Surfactant protein C (SFTPC) in Homo sapiens

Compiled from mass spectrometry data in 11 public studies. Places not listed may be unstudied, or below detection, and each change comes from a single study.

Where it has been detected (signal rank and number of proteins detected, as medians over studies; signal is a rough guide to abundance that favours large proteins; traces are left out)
• bronchoalveolar lavage fluid | rank 620 of 3200 (2 studies, 400 to 850)
• lung | rank 900 of 3400 (3 studies, 600 to 2200)
• lung alveoli | rank 1000 of 1700 (1 study)
• epithelium overlying fibroblastic foci | rank 1700 of 2500 (1 study)
• lung tumor | rank 3000 of 6800 (2 studies, 2600 to 3500)

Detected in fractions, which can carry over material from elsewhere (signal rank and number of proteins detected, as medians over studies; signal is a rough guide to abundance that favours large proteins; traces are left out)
• lung, extracellular vesicles | rank 14 of 1800 (1 study)
• lung, soluble fraction | rank 530 of 2300 (1 study)

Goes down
• idiopathic pulmonary fibrosis vs non-ILD control — soluble protein fraction of human lung tissue — 9.5-fold (n=5)

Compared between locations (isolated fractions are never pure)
• fibroblastic foci vs IPF alveoli — laser-capture microdissected formalin-fixed lung tissue from humans — quantified only in IPF alveoli (n=12)